NCU07382 U6 snRNA-associated Sm-like protein LSm2, Neurospora crassa [V5IPU9]

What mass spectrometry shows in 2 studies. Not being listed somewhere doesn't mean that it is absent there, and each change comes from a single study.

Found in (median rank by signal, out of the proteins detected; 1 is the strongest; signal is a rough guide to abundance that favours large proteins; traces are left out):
• cultured cells; no. 1300 of 3600 (1 study)
• mycelium; no. 1300 of 3600 (1 study)
• conidia; no. 1400 of 3600 (1 study)